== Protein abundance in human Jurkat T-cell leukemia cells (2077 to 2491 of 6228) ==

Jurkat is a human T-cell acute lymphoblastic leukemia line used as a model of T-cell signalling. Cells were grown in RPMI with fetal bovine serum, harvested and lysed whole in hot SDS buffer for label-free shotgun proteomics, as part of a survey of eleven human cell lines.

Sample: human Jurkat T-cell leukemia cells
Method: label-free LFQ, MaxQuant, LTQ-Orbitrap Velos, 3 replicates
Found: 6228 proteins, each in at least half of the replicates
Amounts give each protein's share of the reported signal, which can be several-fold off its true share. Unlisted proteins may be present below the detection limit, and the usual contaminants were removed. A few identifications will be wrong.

Phosphoribosyl pyrophosphate synthase-associated protein 1 (PRPSAP1): 85 ppm; Structural maintenance of chromosomes protein 5 (SMC5): 85 ppm; Trafficking protein particle complex subunit 11 (TRAPPC11): 85 ppm; Zinc finger protein ZPR1 (ZPR1): 85 ppm; Elongation factor G, mitochondrial (GFM1): 85 ppm; Disks large-associated protein 5 (DLGAP5): 85 ppm; mRNA cap guanine-N(7) methyltransferase (RNMT): 85 ppm; CCR4-NOT transcription complex subunit 7 (CNOT7): 85 ppm; SNW domain-containing protein 1 (SNW1): 85 ppm; Small ubiquitin-related modifier 1 (SUMO1): 85 ppm; E3 ubiquitin-protein ligase UBR1 (UBR1): 84 ppm; Protein phosphatase 3 catalytic subunit alpha (PPP3CA): 84 ppm; 3-phosphoinositide-dependent protein kinase 1 (PDPK1/PDPK2P): 84 ppm; Dihydropyrimidine dehydrogenase [NADP(+)] (DPYD): 84 ppm.
Ribosomal RNA-processing protein 8 (RRP8): 84 ppm; Ras-related protein Ral-B (RALB): 84 ppm; GA-binding protein alpha chain (GABPA): 84 ppm; Mitogen-activated protein kinase 8 (MAPK8): 84 ppm; Cap-specific mRNA (nucleoside-2'-O-)-methyltransferase 1 (CMTR1): 84 ppm; Nuclear ubiquitous casein and cyclin-dependent kinase substrate 1 (NUCKS1): 84 ppm; Mitochondrial Rho GTPase 1 (RHOT1): 84 ppm; Protein transport protein Sec16A (SEC16A): 84 ppm; Dehydrogenase/reductase SDR family member 4 (DHRS4): 84 ppm; Nuclear autoantigen Sp-100 (SP100): 84 ppm; Nucleoporin p58/p45 (NUP58): 84 ppm; Probable ATP-dependent RNA helicase DHX37 (DHX37): 84 ppm; Conserved oligomeric Golgi complex subunit 6 (COG6): 84 ppm; Gamma-glutamylcyclotransferase (GGCT): 83 ppm.
Ubiquitin carboxyl-terminal hydrolase 10 (USP10): 83 ppm; Chromodomain-helicase-DNA-binding protein 2 (CHD2): 83 ppm; Transmembrane emp24 domain-containing protein 4 (TMED4): 83 ppm; Twinfilin-2 (TWF2): 83 ppm; Ubiquitin conjugation factor E4 A (UBE4A): 83 ppm; Beta-glucuronidase (GUSB): 83 ppm; Guanine nucleotide-binding protein subunit beta-like protein 1 (GNB1L): 83 ppm; Alanine--tRNA ligase, mitochondrial (AARS2): 83 ppm; Short/branched chain specific acyl-CoA dehydrogenase, mitochondrial (ACADSB): 83 ppm; Programmed cell death protein 5 (PDCD5): 83 ppm; Small ribosomal subunit protein mS22 (MRPS22): 83 ppm; Kinetochore-associated protein 1 (KNTC1): 83 ppm; MICOS complex subunit MIC26 (APOO): 83 ppm; E3 ubiquitin-protein ligase ARIH2 (ARIH2): 83 ppm.
Rabankyrin-5 (ANKFY1): 83 ppm; General transcription and DNA repair factor IIH helicase subunit XPD (ERCC2): 83 ppm; S1 RNA-binding domain-containing protein 1 (SRBD1): 83 ppm; Oxysterol-binding protein-related protein 11 (OSBPL11): 83 ppm; Nucleolysin TIAR (TIAL1): 83 ppm; Signal recognition particle receptor subunit alpha (SRPRA): 82 ppm; Dol-P-Glc:Glc(2)Man(9)GlcNAc(2)-PP-Dol alpha-1,2-glucosyltransferase (ALG10/ALG10B): 82 ppm; Anaphase-promoting complex subunit 5 (ANAPC5): 82 ppm; Uncharacterized protein CXorf38 (CXorf38): 82 ppm; Nucleolar protein 6 (NOL6): 82 ppm; Arf-GAP with Rho-GAP domain, ANK repeat and PH domain-containing protein 1 (ARAP1): 82 ppm; GTPase NRas (NRAS): 82 ppm; CCA tRNA nucleotidyltransferase 1, mitochondrial (TRNT1): 82 ppm; Signal recognition particle receptor subunit beta (SRPRB): 82 ppm.
ATP synthase mitochondrial F1 complex assembly factor 2 (ATPAF2): 82 ppm; Ferritin light chain (FTL): 82 ppm; Small ribosomal subunit protein bS16m (MRPS16): 82 ppm; Tetratricopeptide repeat protein 1 (TTC1): 82 ppm; T-cell surface antigen CD2 (CD2): 82 ppm; CCR4-NOT transcription complex subunit 9 (CNOT9): 82 ppm; Dihydropteridine reductase (QDPR): 81 ppm; CLIP-associating protein 1 (CLASP1): 81 ppm; Peptidyl-tRNA hydrolase 2, mitochondrial (PTRH2): 81 ppm; Bargin (BARGIN): 81 ppm; MYND-type zinc finger-containing chromatin reader ZMYND8 (ZMYND8): 81 ppm; WD repeat-containing protein 44 (WDR44): 81 ppm; C-Jun-amino-terminal kinase-interacting protein 4 (SPAG9): 81 ppm; Beta-arrestin-2 (ARRB2): 81 ppm.
Bcl-2-like protein 13 (BCL2L13): 81 ppm; cDNA FLJ57430, highly similar to DNA-directed RNA polymerase II 33 kDa polypeptide (EC 2.7.7.6) (B7Z6D1): 81 ppm; LEM domain-containing protein 2 (LEMD2): 81 ppm; ER degradation-enhancing alpha-mannosidase-like protein 3 (EDEM3): 81 ppm; BAG family molecular chaperone regulator 5 (BAG5): 81 ppm; cAMP-dependent protein kinase catalytic subunit beta (PRKACB): 81 ppm; Ras-related protein Rab-18 (RAB18): 81 ppm; Ras association domain-containing protein 5 (RASSF5): 81 ppm; Maspardin (SPG21): 81 ppm; CD59 glycoprotein (CD59): 81 ppm; RNA polymerase-associated protein RTF1 homolog (RTF1): 81 ppm; Aladin (AAAS): 80 ppm; Cleavage and polyadenylation specificity factor subunit 4 (CPSF4): 80 ppm; VPS35 endosomal protein-sorting factor-like (VPS35L): 80 ppm.
Aldehyde dehydrogenase family 3 member A2 (ALDH3A2): 80 ppm; Spermatogenesis-defective protein 39 homolog (VIPAS39): 80 ppm; Inosine-5'-monophosphate dehydrogenase 1 (IMPDH1): 80 ppm; U3 small nucleolar RNA-associated protein 4 homolog (UTP4): 80 ppm; Serine/arginine repetitive matrix protein 1 (SRRM1): 80 ppm; Selenocysteine-specific elongation factor (EEFSEC): 80 ppm; DDB1- and CUL4-associated factor 1 (DCAF1): 80 ppm; Mediator of DNA damage checkpoint protein 1 (MDC1): 80 ppm; 14-3-3 protein sigma (SFN): 80 ppm; Copine-1 (CPNE1): 80 ppm; Ankyrin repeat domain-containing protein 13A (ANKRD13A): 80 ppm; Treacle protein (TCOF1): 80 ppm; Leucyl-cystinyl aminopeptidase (LNPEP): 80 ppm; Unconventional myosin-IXb (MYO9B): 80 ppm.
28S rRNA (cytosine(4447)-C(5))-methyltransferase (NOP2): 80 ppm; Pyrroline-5-carboxylate reductase 1, mitochondrial (PYCR1): 80 ppm; Guanine nucleotide-binding protein-like 3 (GNL3): 80 ppm; SH2 domain-containing protein 1A (SH2D1A): 80 ppm; Protein kinase C eta type (PRKCH): 80 ppm; Propionyl-CoA carboxylase alpha chain, mitochondrial (PCCA): 80 ppm; Endoplasmic reticulum transmembrane helix translocase (ATP13A1): 79 ppm; NADH dehydrogenase [ubiquinone] 1 beta subcomplex subunit 7 (NDUFB7): 79 ppm; Lariat debranching enzyme (DBR1): 79 ppm; Zinc finger protein 638 (ZNF638): 79 ppm; CD81 antigen (CD81): 79 ppm; GPI-anchor transamidase component PIGS (PIGS): 79 ppm; Pre-mRNA-splicing factor 38B (PRPF38B): 79 ppm; Brefeldin A-inhibited guanine nucleotide-exchange protein 2 (ARFGEF2): 79 ppm.
Vinculin (VCL): 79 ppm; Glutathione peroxidase 1 (GPX1): 79 ppm; Oxysterol-binding protein-related protein 9 (OSBPL9): 78 ppm; BRCA2 and CDKN1A-interacting protein (BCCIP): 78 ppm; Gamma-aminobutyric acid receptor-associated protein-like 2 (GABARAPL2): 78 ppm; Protein HEXIM1 (HEXIM1): 78 ppm; Syntaxin-binding protein 3 (STXBP3): 78 ppm; 5'(3')-deoxyribonucleotidase, cytosolic type (NT5C): 78 ppm; Protein RER1 (RER1): 78 ppm; Cystatin-B (CSTB): 78 ppm; m7GpppN-mRNA hydrolase (DCP2): 78 ppm; Phosphomevalonate kinase (PMVK): 78 ppm; Galactokinase (GALK1): 78 ppm; Putative small nuclear ribonucleoprotein G-like protein 15 (SNRPGP15/SNRPG): 78 ppm.
N-acetyltaurine hydrolase (PTER): 78 ppm; L-aminoadipate-semialdehyde dehydrogenase-phosphopantetheinyl transferase (AASDHPPT): 78 ppm; Metaxin-1 (MTX1): 78 ppm; YTH domain-containing family protein 3 (YTHDF3): 78 ppm; Serine/arginine-rich splicing factor 6 (SRSF6): 77 ppm; Hypoxia-inducible factor 1-alpha inhibitor (HIF1AN): 77 ppm; Metaxin-2 (MTX2): 77 ppm; Casein kinase I isoform alpha (CSNK1A1/CSNK1A1L): 77 ppm; Proteasome maturation protein (POMP): 77 ppm; Utrophin (UTRN): 77 ppm; Translation initiation factor eIF2B subunit gamma (EIF2B3): 77 ppm; eIF-2-alpha kinase GCN2 (EIF2AK4): 77 ppm; RNA-binding protein 26 (RBM26): 77 ppm; Methyl-CpG-binding domain protein 3 (MBD3): 77 ppm.
CCR4-NOT transcription complex subunit 2 (CNOT2): 77 ppm; AT-rich interactive domain-containing protein 4B (ARID4B): 77 ppm; PX domain-containing protein kinase-like protein (PXK): 77 ppm; NADH dehydrogenase [ubiquinone] iron-sulfur protein 4, mitochondrial (NDUFS4): 77 ppm; Glutaredoxin-1 (GLRX): 77 ppm; Immediate early response 3-interacting protein 1 (IER3IP1): 76 ppm; Mannose-1-phosphate guanylyltransferase regulatory subunit alpha (GMPPA): 76 ppm; Telomeric repeat-binding factor 2 (TERF2): 76 ppm; 28S rRNA (cytosine-C(5))-methyltransferase (NSUN5): 76 ppm; Ribonuclease P protein subunit p40 (RPP40): 76 ppm; Small ribosomal subunit protein uS10m (MRPS10): 76 ppm; NADH dehydrogenase [ubiquinone] 1 alpha subcomplex subunit 13 (NDUFA13): 76 ppm; CDGSH iron-sulfur domain-containing protein 2 (CISD2): 76 ppm; Protein FAM162A (FAM162A): 76 ppm.
Proteasome subunit beta type-6 (PSMB6): 76 ppm; Actin-related protein 2/3 complex subunit 1A (ARPC1A): 76 ppm; Chromosome transmission fidelity protein 18 homolog (CHTF18): 76 ppm; Polycomb protein EED (EED): 76 ppm; Cell cycle progression protein 1 (CCPG1): 75 ppm, seen in 2 of 3; Nucleoporin NDC1 (NDC1): 75 ppm; Cytokine receptor-like factor 3 (CRLF3): 75 ppm; Peptidyl-prolyl cis-trans isomerase NIMA-interacting 4 (PIN4): 75 ppm; Calcium-regulated heat-stable protein 1 (CARHSP1): 75 ppm; ADP-ribosyl cyclase/cyclic ADP-ribose hydrolase 1 (CD38): 75 ppm; Ubiquitin-conjugating enzyme E2 K (UBE2K): 75 ppm; Phosphoinositide 3-kinase regulatory subunit 4 (PIK3R4): 75 ppm; DDB1- and CUL4-associated factor 8 (DCAF8): 75 ppm; Protein LSM14 homolog A (LSM14A): 75 ppm.
General transcription factor 3C polypeptide 5 (GTF3C5): 75 ppm; mRNA-decapping enzyme 1A (DCP1A): 75 ppm; Estradiol 17-beta-dehydrogenase 11 (HSD17B11): 75 ppm; Guanylate-binding protein 1 (GBP1): 75 ppm; 5'-nucleotidase domain-containing protein 2 (NT5DC2): 75 ppm; Nucleolar protein 10 (NOL10): 75 ppm; Translation initiation factor eIF2B subunit beta (EIF2B2): 75 ppm; Melanoma-associated antigen D2 (MAGED2): 75 ppm; MORC family CW-type zinc finger protein 3 (MORC3): 74 ppm; Ras-related GTP-binding protein C (RRAGC): 74 ppm; F-box only protein 7 (FBXO7): 74 ppm; Ubiquitin-fold modifier 1 (UFM1): 74 ppm; NAD kinase 2, mitochondrial (NADK2): 74 ppm; Bystin (BYSL): 74 ppm.
Succinate--CoA ligase [ADP/GDP-forming] subunit alpha, mitochondrial (SUCLG1): 74 ppm; Inositol hexakisphosphate and diphosphoinositol-pentakisphosphate kinase 2 (PPIP5K2): 74 ppm; Long-chain-fatty-acid--CoA ligase 1 (ACSL1): 74 ppm; Dynein light chain Tctex-type 1 (DYNLT1): 74 ppm; Exocyst complex component 2 (EXOC2): 74 ppm; Mothers against decapentaplegic homolog 4 (SMAD4): 74 ppm; H(+)/Cl(-) exchange transporter 3 (CLCN3): 74 ppm; Asparaginyl-tRNA synthetase (NARS2): 74 ppm; Jupiter microtubule associated homolog 1 (JPT1): 74 ppm; Gephyrin (GPHN): 74 ppm; DnaJ homolog subfamily C member 10 (DNAJC10): 74 ppm; Rho GTPase-activating protein 25 (ARHGAP25): 74 ppm; Large ribosomal subunit protein mL39 (MRPL39): 74 ppm; Integrin alpha-L (ITGAL): 73 ppm.
Large ribosomal subunit protein mL38 (MRPL38): 73 ppm; Bromodomain-containing protein 7 (BRD7): 73 ppm; DNA-directed RNA polymerase III subunit RPC1 (POLR3A): 73 ppm; Ornithine aminotransferase, mitochondrial (OAT): 73 ppm; Exosome complex component RRP40 (EXOSC3): 73 ppm; Peroxiredoxin-like 2A (PRXL2A): 73 ppm; Chaperone Ric-8A (RIC8A): 73 ppm; Protein DDI1 homolog 2 (DDI2): 73 ppm; General transcription factor IIF subunit 2 (GTF2F2): 73 ppm; Trafficking protein particle complex subunit 3 (TRAPPC3): 73 ppm; Di-N-acetylchitobiase (CTBS): 73 ppm; Protein phosphatase 1B (PPM1B): 73 ppm; WASH complex subunit 2C (WASHC2C): 73 ppm; T cell receptor beta constant 1 (TRBC1/TRBC2): 73 ppm.
Neurolysin, mitochondrial (NLN): 72 ppm; Arf-GAP with coiled-coil, ANK repeat and PH domain-containing protein 2 (ACAP2): 72 ppm; Transmembrane protein 214 (TMEM214): 72 ppm; U6 snRNA-associated Sm-like protein LSm8 (LSM8): 72 ppm; Methylthioribose-1-phosphate isomerase (MRI1): 72 ppm; ADP-ribosylation factor-like protein 8A (ARL8A): 72 ppm; Copper chaperone for superoxide dismutase (CCS): 72 ppm; Nonsense-mediated mRNA decay factor SMG8 (SMG8): 72 ppm; Serine/threonine-protein kinase 38 (STK38): 72 ppm; Lambda-crystallin homolog (CRYL1): 72 ppm; DDB1- and CUL4-associated factor 13 (DCAF13): 72 ppm; Exosome complex component RRP46 (EXOSC5): 72 ppm; RB1-inducible coiled-coil protein 1 (RB1CC1): 72 ppm; TP53-binding protein 1 (TP53BP1): 72 ppm.
Xaa-Arg dipeptidase (PM20D2): 72 ppm; U3 small nucleolar RNA-interacting protein 2 (RRP9): 71 ppm; Sortilin (SORT1): 71 ppm; Calcium/calmodulin-dependent protein kinase type IV (CAMK4): 71 ppm; Aldehyde dehydrogenase family 16 member A1 (ALDH16A1): 71 ppm; Muscleblind-like protein 1 (MBNL1): 71 ppm; N-terminal kinase-like protein (SCYL1): 71 ppm; Integrator complex assembly factor BRAT1 (BRAT1): 71 ppm; Cathepsin B (CTSB): 71 ppm; General transcription and DNA repair factor IIH helicase/translocase subunit XPB (ERCC3): 71 ppm; Protein strawberry notch homolog 1 (SBNO1): 71 ppm; Zinc finger ZZ-type and EF-hand domain-containing protein 1 (ZZEF1): 71 ppm; Origin recognition complex subunit 4 (ORC4): 71 ppm; Microtubule-associated protein 1S (MAP1S): 71 ppm.
Sphingomyelin phosphodiesterase 4 (SMPD4): 71 ppm; Zinc finger CCCH domain-containing protein 7A (ZC3H7A): 71 ppm; Protein VAC14 homolog (VAC14): 71 ppm; Tubulin beta-4A chain (TUBB4A): 71 ppm; Inhibitor of nuclear factor kappa-B kinase subunit alpha (CHUK): 71 ppm; General transcription factor IIF subunit 1 (GTF2F1): 71 ppm; Serine/threonine-protein phosphatase CPPED1 (CPPED1): 71 ppm; TBC1 domain family member 4 (TBC1D4): 71 ppm; AT-rich interactive domain-containing protein 2 (ARID2): 71 ppm; NADH dehydrogenase [ubiquinone] 1 alpha subcomplex assembly factor 2 (NDUFAF2): 71 ppm; Polynucleotide 5'-hydroxyl-kinase NOL9 (NOL9): 71 ppm; Ubiquitin carboxyl-terminal hydrolase 15 (USP15): 71 ppm; Peptide-N(4)-(N-acetyl-beta-glucosaminyl)asparagine amidase (NGLY1): 71 ppm; SUN domain-containing protein 1 (SUN1): 71 ppm.
5-hydroxymethyl-dUMP N-hydrolase (DNPH1): 71 ppm; Beclin-1 (BECN1): 71 ppm; UBX domain-containing protein 6 (UBXN6): 71 ppm; Coiled-coil domain-containing protein 91 (CCDC91): 71 ppm; Rap1 GTPase-activating protein 2 (RAP1GAP2): 71 ppm; Microfibrillar-associated protein 1 (MFAP1): 71 ppm; Protein furry homolog-like (FRYL): 70 ppm; Chromosome alignment-maintaining phosphoprotein 1 (CHAMP1): 70 ppm; Zinc phosphodiesterase ELAC protein 2 (ELAC2): 70 ppm; DNA primase small subunit (PRIM1): 70 ppm; Ubiquitin recognition factor in ER-associated degradation protein 1 (UFD1): 70 ppm; 3-beta-hydroxysteroid-Delta(8),Delta(7)-isomerase (EBP): 70 ppm; Ceramide synthase 2 (CERS2): 70 ppm; Protein HGH1 homolog (HGH1): 70 ppm.
Protein-lysine N-trimethyltransferase SMYD5 (SMYD5): 70 ppm; Neuronal-specific septin-3 (SEPTIN3): 70 ppm; Bromodomain-containing protein 1 (BRD1): 70 ppm; Putative RNA-binding protein 15B (RBM15B): 70 ppm; Histone-lysine N-methyltransferase 2D (KMT2D): 70 ppm; Methylosome subunit pICln (CLNS1A): 70 ppm; DNA (cytosine-5)-methyltransferase 3A (DNMT3A): 70 ppm; Beta-1,3-glucosyltransferase (B3GLCT): 69 ppm; ATP synthase F(1) complex subunit delta, mitochondrial (ATP5F1D): 69 ppm; Copper homeostasis protein cutC homolog (CUTC): 69 ppm; Diphosphoinositol polyphosphate phosphohydrolase 2 (NUDT4): 69 ppm; Ras-related protein Ral-A (RALA): 69 ppm; Clustered mitochondria protein homolog (CLUH): 69 ppm; Ethanolamine kinase 1 (ETNK1): 69 ppm.
Rab GTPase-binding effector protein 1 (RABEP1): 69 ppm; Triple functional domain protein (TRIO): 69 ppm; AP-2 complex subunit sigma (AP2S1): 69 ppm; Transmembrane protein 33 (TMEM33): 69 ppm; Muskelin (MKLN1): 69 ppm; Integrin alpha-5 (ITGA5): 69 ppm; Protein LZIC (LZIC): 69 ppm; Coiled-coil domain-containing protein 134 (CCDC134): 69 ppm; Putative uncharacterized protein EIF4E2 (EIF4E2): 69 ppm; Splicing factor 3B subunit 5 (SF3B5): 68 ppm; U3 small nucleolar RNA-associated protein 14 homolog A (UTP14A): 68 ppm; Protein scribble homolog (SCRIB): 68 ppm; Serine palmitoyltransferase 1 (SPTLC1): 68 ppm; G-patch domain and KOW motifs-containing protein (GPKOW): 68 ppm.
Rap1 GTPase-activating protein 1 (RAP1GAP): 68 ppm; Ribosomal protein S6 kinase alpha-5 (RPS6KA5): 68 ppm; Eukaryotic translation initiation factor 2D (EIF2D): 68 ppm; Ribose-5-phosphate isomerase (RPIA): 68 ppm; WD repeat-containing protein 70 (WDR70): 68 ppm; Histone H1.3 (H1-3): 68 ppm; DDRGK domain-containing protein 1 (DDRGK1): 68 ppm; Cyclin-dependent kinase 9 (CDK9): 68 ppm; DIS3-like exonuclease 2 (DIS3L2): 68 ppm; Katanin p80 WD40 repeat-containing subunit B1 (KATNB1): 68 ppm; Porphobilinogen deaminase (HMBS): 68 ppm; Kinetochore protein Spc24 (SPC24): 68 ppm; Apoptotic chromatin condensation inducer in the nucleus (ACIN1): 68 ppm; Pyridoxal-dependent decarboxylase domain-containing protein 1 (PDXDC1): 68 ppm.
Retinoblastoma-binding protein 5 (RBBP5): 68 ppm; Serine/threonine-protein kinase SMG1 (SMG1): 68 ppm; Thiosulfate sulfurtransferase (TST): 68 ppm; Coiled-coil domain-containing protein 25 (CCDC25): 67 ppm; Nuclear RNA export factor 1 (NXF1): 67 ppm; DNA-directed RNA polymerases I, II, and III subunit RPABC3 (POLR2H): 67 ppm; Coatomer subunit gamma-2 (COPG2): 67 ppm; Double-stranded RNA-binding protein Staufen homolog 2 (STAU2): 67 ppm; FAS-associated factor 2 (FAF2): 67 ppm; Dual specificity protein kinase CLK3 (CLK3): 67 ppm; ATP-dependent RNA helicase DDX19A (DDX19A): 67 ppm; GRIP and coiled-coil domain-containing protein 2 (GCC2): 67 ppm; Ester hydrolase C11orf54 (C11orf54): 67 ppm; GDH/6PGL endoplasmic bifunctional protein (H6PD): 67 ppm.
Prothymosin alpha (PTMA): 67 ppm; FK506-binding protein 15 (FKBP15): 67 ppm; RalA-binding protein 1 (RALBP1): 67 ppm; RNA-binding protein 4 (RBM4): 67 ppm; DDB1- and CUL4-associated factor 11 (DCAF11): 67 ppm; E3 ubiquitin-protein ligase RBX1 (RBX1): 67 ppm; Myotubularin-related protein 5 (SBF1): 67 ppm; Microtubule-associated protein 4 (MAP4): 67 ppm; Serine/threonine-protein phosphatase 4 regulatory subunit 2 (PPP4R2): 67 ppm; E3 ubiquitin-protein ligase TRIM56 (TRIM56): 67 ppm; Protein PRRC2C (PRRC2C): 67 ppm; Guanine nucleotide-binding protein subunit alpha-11 (GNA11): 67 ppm; Transcription initiation factor TFIID subunit 6 (TAF6): 67 ppm; La-related protein 7 (LARP7): 66 ppm.
Conserved oligomeric Golgi complex subunit 5 (COG5): 66 ppm; Serine/threonine-protein kinase TBK1 (TBK1): 66 ppm; Diacylglycerol kinase zeta (DGKZ): 66 ppm; 3-ketoacyl-CoA thiolase, peroxisomal (ACAA1): 66 ppm; Reticulocalbin-1 (RCN1): 66 ppm; Trafficking protein particle complex subunit 8 (TRAPPC8): 66 ppm; Probable U3 small nucleolar RNA-associated protein 11 (UTP11): 66 ppm; CLIP-associating protein 2 (CLASP2): 66 ppm; SCY1-like protein 2 (SCYL2): 66 ppm; NPC intracellular cholesterol transporter 2 (NPC2): 66 ppm; Tapasin (TAPBP): 66 ppm; Phosphofurin acidic cluster sorting protein 1 (PACS1): 66 ppm; Caspase-6 (CASP6): 66 ppm; Very long chain fatty acid elongase 5 (ELOVL5): 66 ppm.
E3 ubiquitin-protein ligase RNF114 (RNF114): 66 ppm; Ras-related protein Rap-2b (RAP2B): 66 ppm; Histone H1.0 (H1-0): 66 ppm; MICOS complex subunit MIC27 (APOOL): 66 ppm; Elongation factor Ts, mitochondrial (TSFM): 66 ppm; Ribonuclease P protein subunit p30 (RPP30): 66 ppm; Hydroxysteroid dehydrogenase-like protein 2 (HSDL2): 66 ppm; Probable ATP-dependent RNA helicase DDX10 (DDX10): 66 ppm; ATP-binding cassette sub-family B member 10, mitochondrial (ABCB10): 66 ppm; LIM and senescent cell antigen-like-containing domain protein 1 (LIMS1): 65 ppm; Glycine cleavage system H protein, mitochondrial (GCSH): 65 ppm, seen in 2 of 3; CUGBP Elav-like family member 1 (CELF1): 65 ppm; Serine palmitoyltransferase 2 (SPTLC2): 65 ppm; RUS family member 1 (RUSF1): 65 ppm.
Lysine-specific demethylase 2B (KDM2B): 65 ppm; ERI1 exoribonuclease 3 (ERI3): 65 ppm; NADH dehydrogenase [ubiquinone] 1 beta subcomplex subunit 9 (NDUFB9): 65 ppm; E3 ubiquitin-protein ligase RBBP6 (RBBP6): 65 ppm; Inverted formin-2 (INF2): 65 ppm; NF-kappa-B-repressing factor (NKRF): 65 ppm; Small nuclear ribonucleoprotein E (SNRPE): 65 ppm; Interferon regulatory factor 3 (IRF3): 65 ppm; SWI/SNF-related matrix-associated actin-dependent regulator of chromatin subfamily A containing DEAD/H box 1 (SMARCAD1): 65 ppm; Proteasome activator complex subunit 4 (PSME4): 65 ppm; Proteasome assembly chaperone 4 (PSMG4): 65 ppm; Nucleoporin Nup43 (NUP43): 65 ppm; Inositol 1,4,5-triphosphate receptor associated 2 (IRAG2): 64 ppm; Exosome complex component RRP4 (EXOSC2): 64 ppm.
Bifunctional arginine demethylase and lysyl-hydroxylase JMJD6 (JMJD6): 64 ppm; Phosphatidylinositol 5-phosphate 4-kinase type-2 beta (PIP4K2B): 64 ppm; Protein IWS1 homolog (IWS1): 64 ppm; Cyclin-H (CCNH): 64 ppm; Short-chain specific acyl-CoA dehydrogenase, mitochondrial (ACADS): 64 ppm; Zinc finger C3H1 domain-containing protein (ZFC3H1): 64 ppm; Ufm1-specific protease 2 (UFSP2): 64 ppm; TATA-binding protein-associated factor 172 (BTAF1): 64 ppm; Mitochondrial potassium channel ATP-binding subunit (ABCB8): 64 ppm; SWI/SNF-related matrix-associated actin-dependent regulator of chromatin subfamily D member 2 (SMARCD2): 64 ppm; Peptidyl-prolyl cis-trans isomerase G (PPIG): 64 ppm; RNA polymerase-associated protein LEO1 (LEO1): 64 ppm; Mannose-1-phosphate guanylyltransferase catalytic subunit beta (GMPPB): 64 ppm; ADP-ribose glycohydrolase OARD1 (OARD1): 64 ppm.
Ribosome production factor 2 homolog (RPF2): 64 ppm; Ribonucleoprotein PTB-binding 1 (RAVER1): 64 ppm; Sterol O-acyltransferase 1 (SOAT1): 64 ppm; Rho GTPase-activating protein 30 (ARHGAP30): 64 ppm; Amyloid beta A4 precursor protein-binding family B member 1-interacting protein (APBB1IP): 64 ppm; Neuroguidin (NGDN): 63 ppm; Pleckstrin homology domain-containing family A member 2 (PLEKHA2): 63 ppm; Protein farnesyltransferase/geranylgeranyltransferase type-1 subunit alpha (FNTA): 63 ppm; Mitochondrial Rho GTPase 2 (RHOT2): 63 ppm; MICOS complex subunit MIC13 (MICOS13): 63 ppm; Histone deacetylase complex subunit SAP30 (SAP30): 63 ppm; Reticulocalbin-2 (RCN2): 63 ppm; Nuclear factor NF-kappa-B p100 subunit (NFKB2): 63 ppm; YLP motif-containing protein 1 (YLPM1): 63 ppm.
Protein Hook homolog 3 (HOOK3): 63 ppm; WD repeat-containing protein 48 (WDR48): 63 ppm; Multifunctional methyltransferase subunit TRM112-like protein (TRMT112): 63 ppm; Propionyl-CoA carboxylase beta chain, mitochondrial (PCCB): 63 ppm; Nuclear pore complex protein Nup50 (NUP50): 63 ppm; Regulator of G-protein signaling 10 (RGS10): 63 ppm; Receptor-type tyrosine-protein phosphatase kappa (PTPRK): 63 ppm; Rab3 GTPase-activating protein non-catalytic subunit (RAB3GAP2): 62 ppm; Lysosomal Pro-X carboxypeptidase (PRCP): 62 ppm.